== Lancl1 Glutathione S-transferase LANCL1 in Mus musculus (entries 1 to 186 of 372) ==

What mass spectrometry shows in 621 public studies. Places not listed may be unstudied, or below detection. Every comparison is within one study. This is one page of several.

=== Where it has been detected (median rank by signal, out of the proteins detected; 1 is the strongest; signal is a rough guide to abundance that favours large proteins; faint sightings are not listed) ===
  round spermatids  no. 170 of 5200 (1 study)
  mini-oocytes  no. 270 of 6000 (1 study)
  late 2-cell embryo  no. 300 of 5200 (2 studies, 230 to 360)
  late 1-cell embryo  no. 320 of 5200 (2 studies, 260 to 380)
  midbrain  no. 340 of 5100 (1 study)
  testis  no. 380 of 4800 (10 studies, middle half 280 to 880)
  cortical thymic epithelial cells  no. 300 of 2900 (1 study)
  MII oocytes  no. 370 of 3800 (4 studies, 220 to 730)
  germinal vesicle oocytes  no. 550 of 3800 (2 studies, 380 to 720)
  cortex  no. 540 of 3400 (4 studies, 400 to 730)
  full-grown oocytes  no. 570 of 3200 (2 studies, 460 to 680)
  oocytes  no. 570 of 2800 (6 studies, 360 to 1300)
  morula  no. 540 of 2400 (4 studies, 490 to 880)
  nucleus pulposus  no. 720 of 4300 (1 study)
  hippocampus  no. 760 of 4100 (46 studies, middle half 590 to 980)
  corpus callosum  no. 870 of 5100 (2 studies, 800 to 940)
  spinal cord  no. 710 of 3300 (5 studies, 620 to 1400)
  caudate putamen  no. 480 of 1500 (1 study)
  peripheral nerve  no. 680 of 2900 (1 study)
  frontal cortex  no. 810 of 4200 (3 studies, 730 to 1200)
  forebrain excitatory neurons  no. 860 of 4700 (1 study)
  brain interstitial fluid  no. 290 of 510 (1 study)
  hypothalamus  no. 800 of 3900 (9 studies, middle half 360 to 1000)
  NSC-34 cells  no. 1000 of 6300 (1 study)
  paw skin  no. 1100 of 6900 (2 studies, 960 to 1300)
  dorsal root ganglion  no. 1200 of 7900 (3 studies, 1100 to 1400)
  peritoneal mast cells  no. 940 of 4700 (1 study)
  primary neurons  no. 1300 of 9200 (1 study)
  4-cell embryo  no. 570 of 1700 (4 studies, 370 to 740)
  8-cell embryo  no. 610 of 1900 (4 studies, 390 to 720)
  cerebral cortex  no. 950 of 4500 (15 studies, middle half 730 to 1400)
  dentate gyrus  no. 870 of 3800 (2 studies, 610 to 1100)
  cortical astrocytes  no. 1100 of 6500 (1 study)
  sciatic nerve  no. 1000 of 5500 (6 studies, 770 to 1700)
  striatum  no. 1000 of 5100 (9 studies, middle half 590 to 1300)
  saliva  no. 790 of 2700 (1 study)
  thoracic aorta  no. 1300 of 7900 (1 study)
  medial forebrain bundle  no. 580 of 1500 (1 study)
  2-cell embryo  no. 670 of 1800 (2 studies)
  cerebellum  no. 950 of 3600 (11 studies, middle half 840 to 1200)
  hippocampal CA pyramidal cell layer  no. 970 of 3800 (1 study)
  tear fluid  no. 570 of 1300 (2 studies, 400 to 740)
  1-cell embryo  no. 710 of 2000 (2 studies, 700 to 720)
  ovary  no. 1300 of 6900 (2 studies, 900 to 1700)
  neuroblastoma tumor  no. 1400 of 8200 (2 studies, 780 to 2100)
  thalamus  no. 1100 of 5200 (2 studies, 640 to 1600)
  ventral mesencephalon  no. 610 of 1500 (1 study)
  nucleus accumbens  no. 670 of 1700 (4 studies, 530 to 900)
  cultured hippocampal neurons  no. 1100 of 4400 (1 study)
  thymus  no. 1400 of 7800 (3 studies, 1400 to 1700)
  glomeruli  no. 1600 of 9700 (1 study)
  activated CD4+ T cells  no. 1100 of 4600 (2 studies, 880 to 1400)
  naive CD4+ T cells  no. 1100 of 4200 (2 studies, 960 to 1200)
  gastrocnemius muscle  no. 920 of 3100 (6 studies, 540 to 1100)
  podocytes  no. 1300 of 5500 (2 studies, 1200 to 1400)
  bone marrow inflammatory monocytes  no. 1400 of 6700 (1 study)
  brain  no. 1100 of 4400 (45 studies, middle half 830 to 1600)
  oocytes and preimplantation embryos  no. 900 of 2600 (1 study)
  CGR8 cells  no. 1400 of 6000 (1 study)
  extensor digitorum longus muscle  no. 1000 of 3400 (2 studies, 920 to 1200)
  dentate gyrus granule cell layer  no. 1100 of 3700 (1 study)
  metaphase II oocytes  no. 740 of 1600 (1 study)
  cerebrospinal fluid  no. 980 of 2800 (1 study)
  peritoneal exudate cells  no. 1300 of 4700 (1 study)
  prefrontal cortex  no. 1400 of 5600 (4 studies, 890 to 2100)
  sperm  no. 1200 of 4200 (3 studies, 1000 to 1300)
  quadriceps muscle  no. 1100 of 3100 (3 studies, 600 to 1400)
  peritoneal macrophages  no. 1600 of 6800 (1 study)
  brainstem  no. 1400 of 5000 (2 studies)
  cortico-hippocampal neurons  no. 1200 of 3800 (1 study)
  stomach  no. 1700 of 7700 (3 studies, 990 to 2700)
  embryonic cerebral cortex  no. 1600 of 6200 (2 studies, 1400 to 1700)
  hippocampal neurons  no. 1700 of 7300 (2 studies)
  right ventricle  no. 1400 of 4800 (4 studies, 1100 to 3300)
  medial prefrontal cortex  no. 980 of 2400 (1 study)
  retina  no. 1300 of 4500 (10 studies, middle half 1100 to 1600)
  embryo  no. 1500 of 5400 (2 studies, 310 to 2700)
  neocortex  no. 1500 of 5100 (1 study)
  motor cortex  no. 930 of 2100 (1 study)
  calvarial osteoblasts  no. 1400 of 4800 (1 study)
  gonadal adipose tissue  no. 1700 of 6400 (1 study)
  skeletal muscle  no. 1300 of 3700 (12 studies, middle half 1000 to 2100)
  soleus muscle  no. 1400 of 4500 (6 studies, 1000 to 1500)
  large intestine  no. 1800 of 7300 (1 study)
  spinal cord stem cell cultures  no. 1500 of 4900 (1 study)
  ventral tegmental area  no. 1200 of 3200 (1 study)
  tibialis anterior muscle  no. 960 of 2000 (3 studies, 740 to 1700)
  left ventricle  no. 1600 of 4800 (5 studies, 1100 to 3000)
  cortical cultures (Mus musculus with Human alphaherpesvirus 1)  no. 1500 of 4100 (1 study)
  astrocytes  no. 1900 of 6800 (2 studies, 1700 to 2000)
  spermatogonia  no. 1600 of 4600 (1 study)
  colon  no. 2000 of 7500 (5 studies, 1700 to 3700)
  muscle  no. 1400 of 3500 (2 studies, 1000 to 1800)
  olfactory bulb  no. 1400 of 3600 (3 studies, 1100 to 2300)
  cortical neurons  no. 1700 of 5200 (8 studies, middle half 1500 to 2400)
  rectus femoris muscle  no. 1200 of 2700 (1 study)
  T cells  no. 1900 of 6100 (3 studies, 1700 to 2800)
  CD4+ T cells  no. 2000 of 7100 (7 studies, 1400 to 3900)
  flexor digitorum brevis muscle  no. 1000 of 1700 (1 study)
  adipose tissue  no. 2000 of 6500 (1 study)
  superior mesenteric artery  no. 1200 of 2400 (1 study)
  blastocyst  no. 1700 of 4300 (4 studies, 930 to 2500)
  Ba/F3 cells  no. 1800 of 4900 (3 studies, 1700 to 1900)
  NCU10K cells  no. 1500 of 3600 (1 study)
  lens fiber cells  no. 1200 of 2300 (1 study)
  cortical cultures  no. 1700 of 4200 (1 study)
  heart left ventricle  no. 1900 of 5100 (2 studies, 1300 to 2400)
  pancreatic epithelial cells  no. 1900 of 5400 (1 study)
  inhibitory forebrain neurons  no. 1600 of 3800 (1 study)
  lens  no. 1500 of 3100 (2 studies, 1200 to 1700)
  heart  no. 1800 of 4500 (20 studies, middle half 1500 to 2200)
  iKras PDAC cells  no. 1900 of 5100 (1 study)
  cardiac outflow tract  no. 2100 of 6200 (1 study)
  BV-2 cells  no. 2100 of 6000 (3 studies, 1000 to 2600)
  mixed forebrain culture  no. 1600 of 3300 (1 study)
  neural progenitor cells  no. 1800 of 4600 (2 studies, 1100 to 2600)
  triceps brachii muscle  no. 1200 of 2000 (1 study)
  IMG microglial cells  no. 2400 of 7700 (2 studies)
  colon (Mus musculus with Citrobacter rodentium)  no. 1900 of 4700 (1 study)
  Paneth cells (Mus musculus with Salmonella enterica)  no. 1900 of 4600 (1 study)
  mesangial cells  no. 1600 of 3500 (1 study)
  subcutaneous adipose tissue  no. 2200 of 6200 (2 studies, 1800 to 2600)
  aorta  no. 1900 of 4400 (3 studies, 1200 to 1900)
  epididymal white adipose tissue  no. 2200 of 6200 (3 studies, 1900 to 2300)
  aortic root  no. 1400 of 2400 (1 study)
  marginal zone B cells  no. 2000 of 4900 (1 study)
  splenic marginal zone B cells  no. 2000 of 4900 (1 study)
  NIH-3T3 cells  no. 2200 of 5700 (5 studies, 1400 to 3300)
  spleen  no. 2400 of 7000 (10 studies, middle half 2300 to 2700)
  pancreas  no. 2500 of 7400 (2 studies, 2200 to 2800)
  right atrium  no. 2200 of 5500 (2 studies, 1200 to 3200)
  back skin  no. 1800 of 3600 (1 study)
  blood plasma  no. 1400 of 2400 (1 study)
  gonadal white adipocytes  no. 2600 of 7600 (1 study)
  subcutaneous white adipose tissue  no. 2300 of 6100 (3 studies, 1700 to 2700)
  Paneth cells  no. 2000 of 4600 (1 study)
  B cells  no. 2000 of 4700 (2 studies, 1900 to 2200)
  Purkinje cells  no. 1500 of 2600 (1 study)
  LLC cells  no. 2200 of 5500 (1 study)
  lung  no. 2300 of 6000 (16 studies, middle half 1900 to 2600)
  forepaw  no. 1800 of 3500 (1 study)
  small intestine  no. 2400 of 6000 (2 studies, 1600 to 3100)
  anterior presomitic mesoderm  no. 2600 of 7500 (1 study)
  hippocampal graft (Homo sapiens with Mus musculus)  no. 2700 of 7600 (1 study)
  posterior presomitic mesoderm  no. 2700 of 7400 (1 study)
  Neuro-2a cells  no. 2600 of 7200 (2 studies, 1600 to 3700)
  microglia  no. 2400 of 6100 (8 studies, middle half 2000 to 2600)
  spleen T cells  no. 1800 of 3300 (1 study)
  reticulocytes  no. 1400 of 2000 (1 study)
  bone marrow  no. 2800 of 7600 (2 studies, 2200 to 3400)
  B16 cells  no. 2400 of 5600 (1 study)
  BMA3.1A7 cells  no. 2400 of 5500 (1 study)
  somites  no. 2800 of 7500 (1 study)
  N9 microglia  no. 2500 of 6300 (1 study)
  skin fibroblasts  no. 2300 of 5400 (1 study)
  pancreatic islets  no. 2700 of 7200 (4 studies, 2200 to 3500)
  3T3-L1 adipocytes  no. 1700 of 3000 (1 study)
  liver  no. 2400 of 5300 (63 studies, middle half 2000 to 2600)
  neural stem cells  no. 2000 of 4000 (3 studies, 2000 to 2300)
  left atrium  no. 2400 of 5300 (2 studies, 1100 to 3600)
  AML cells  no. 2400 of 5600 (1 study)
  visceral adipose tissue  no. 2600 of 6400 (2 studies, 2400 to 2800)
  head  no. 2500 of 5800 (1 study)
  AML12 cells  no. 2500 of 5800 (2 studies, 1900 to 3000)
  MEF cells  no. 2300 of 5100 (1 study)
  preosteoclasts  no. 2400 of 5600 (1 study)
  tenocytes  no. 2600 of 6200 (1 study)
  hepatoma cells  no. 3000 of 8600 (1 study)
  forebrain  no. 2300 of 4700 (2 studies, 1200 to 3300)
  pluripotent stem cells  no. 2800 of 7000 (1 study)
  blood progenitor cells  no. 3000 of 8300 (1 study)
  leukemia stem cells  no. 2600 of 6100 (2 studies, 2500 to 2600)
  reprogrammed hepatocytes  no. 2100 of 3800 (1 study)
  cardiomyocytes  no. 2500 of 5800 (2 studies, 1700 to 3400)
  C2C12 cells  no. 2600 of 6100 (2 studies, 1900 to 3300)
  kidney  no. 2600 of 5800 (17 studies, middle half 2200 to 2800)
  Th2 cells  no. 2900 of 7200 (2 studies, 2200 to 3500)
  circle of Willis  no. 2100 of 4000 (1 study)
  splenic red pulp macrophages  no. 2700 of 6400 (1 study)
  hepatocytes  no. 3000 of 7600 (3 studies, 1500 to 3900)
  CD8+ T cells  no. 2800 of 6700 (10 studies, middle half 2200 to 3300)
  muscle stem cells  no. 2600 of 5900 (2 studies, 1500 to 3700)
  skin  no. 1800 of 2700 (3 studies, 980 to 2400)
  neural retina  no. 2700 of 6200 (2 studies, 2000 to 3500)
  lung fibroblasts  no. 2900 of 7100 (1 study)
  cancer-associated fibroblasts  no. 2600 of 5500 (1 study)